## AIP (AH receptor-interacting protein) in Sus scrofa

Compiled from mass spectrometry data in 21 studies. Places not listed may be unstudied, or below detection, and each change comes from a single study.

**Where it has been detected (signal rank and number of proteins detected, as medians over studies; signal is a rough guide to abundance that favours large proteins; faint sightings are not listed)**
- pancreatic ductal organoids — rank 1200 of 8300 (1 study)
- IPEC-J2 cells (Sus scrofa with Salmonella enterica) — rank 610 of 2100 (1 study)
- IPEC-J2 cells — rank 630 of 2000 (1 study)
- peripheral blood mononuclear cells — rank 880 of 2800 (1 study)
- cerebral cortex — rank 1200 of 4600 (1 study)
- pancreas — rank 1500 of 6500 (2 studies, 810 to 2200)
- caudate nucleus — rank 1500 of 5100 (1 study)
- granulosa cells — rank 1300 of 3700 (2 studies, 720 to 2000)
- heart left ventricle — rank 1400 of 3500 (1 study)
- left atrium — rank 1700 of 5200 (1 study)
- lung — rank 1600 of 4200 (2 studies)
- lung — rank 1700 of 4600 (1 study)
- right atrium — rank 1800 of 5200 (1 study)
- right ventricle — rank 1800 of 5000 (1 study)
- left ventricle — rank 1800 of 5000 (1 study)
- liver — rank 2200 of 5600 (1 study)
- endometrium — rank 2200 of 5100 (1 study)
- skeletal muscle — rank 1700 of 3000 (1 study)
- proximal colon — rank 1900 of 3500 (1 study)
- lung lower lobe — rank 1800 of 3200 (1 study)
- duodenum — rank 1900 of 3500 (1 study)
- lung upper lobe — rank 1800 of 2900 (1 study)
- airway leukocytes — rank 1700 of 2400 (1 study)
- anterior pituitary cells — rank 3300 of 6400 (1 study)
- longissimus dorsi muscle — rank 3200 of 5100 (1 study)
- pituitary gland — rank 3600 of 6400 (1 study)